**Chemokine-like factor (CKLF), Homo sapiens [Q9UBR5]**

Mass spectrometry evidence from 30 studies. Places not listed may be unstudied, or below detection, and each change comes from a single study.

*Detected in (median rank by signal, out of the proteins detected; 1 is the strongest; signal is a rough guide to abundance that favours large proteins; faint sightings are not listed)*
  sperm — no. 1200 of 5000 (3 studies, 720 to 1800)
  microglia — no. 2900 of 7200 (1 study)
  EA.hy926 cells — no. 3200 of 7900 (2 studies, 2100 to 4400)
  iPSC-derived macrophages — no. 3800 of 9100 (1 study)
  MDA-MB-231 cells — no. 4100 of 7800 (4 studies, 1700 to 6600)
  CD4+ T cells — no. 4200 of 7700 (1 study)
  Hs 578T cells — no. 3700 of 5800 (1 study)
  proximal tubular epithelial cells — no. 3900 of 6400 (1 study)
  SNU-423 cells — no. 3900 of 6600 (1 study)
  U2OS cells — no. 4700 of 8800 (2 studies, 4600 to 4800)
  dermal fibroblasts — no. 4300 of 7100 (2 studies, 3100 to 5500)
  SH-SY5Y cells — no. 5500 of 8400 (1 study)
  1321N1 cells — no. 6900 of 11000 (1 study)

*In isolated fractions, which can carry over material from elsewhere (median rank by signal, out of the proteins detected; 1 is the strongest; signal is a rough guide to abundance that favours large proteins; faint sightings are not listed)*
  A549 cells, early endosomes (Homo sapiens with Influenza A virus) — no. 1300 of 7400 (1 study)
  A549 cells, late endosomes (Homo sapiens with Influenza A virus) — no. 1500 of 7200 (1 study)
  IMR-90 cells, soluble fraction — no. 1600 of 7100 (1 study)

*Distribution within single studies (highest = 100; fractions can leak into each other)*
  HCC38 cells 100, SUM149PT cells 93, HCC1143 cells 72, MDA-MB-157 cells 51, down to MCF7 cells 13
  BE-13 cells 100, CCRF-HSB-2 cells 75, PEER cells 73, Kasumi-10 cells 47, down to LC4-1 cells 24

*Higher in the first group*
  Torin2 (24 h) vs DMSO — human HMC3 microglial cells — 1.6× (n=3)
  erdafitinib-resistant vs parental — human JMSU1 bladder cancer cells — 3× (n=3)
  prostratin vs untreated — human U1 promonocytic cells latently infected with HIV-1 — 2.1× (n=3)
  DON plus prostratin vs untreated — human U1 promonocytic cells latently infected with HIV-1 — 1.7× (n=3)

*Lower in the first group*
  gefitinib (48 h) vs untreated, both with control siRNA — human A431 epidermoid carcinoma cells — 1.6× (n=3)
  iPSC 201B7 vs parental dermal fibroblasts — human induced pluripotent stem cells 201B7 vs human dermal fibroblasts HDF1388 in culture — quantified only in Fibroblasts (n=3)

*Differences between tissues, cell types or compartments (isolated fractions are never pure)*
  MoVes vs small EVs — extracellular vesicles from human MDA-MB-231 breast cancer cells — 1.5× higher (n=3)